Title: ITFG1 – T-cell immunomodulatory protein, Macaca fascicularis

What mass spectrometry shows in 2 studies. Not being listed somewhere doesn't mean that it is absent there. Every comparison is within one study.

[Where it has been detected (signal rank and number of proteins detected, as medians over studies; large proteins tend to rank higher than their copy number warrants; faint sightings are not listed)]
- cerebral cortex: #2900 of 5300 (1 study)
- spinal cord: #3500 of 5200 (1 study)

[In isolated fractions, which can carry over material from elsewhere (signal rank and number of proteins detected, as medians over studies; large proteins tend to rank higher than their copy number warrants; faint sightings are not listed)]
- cerebral cortex, synaptosomes: #1900 of 7900 (1 study)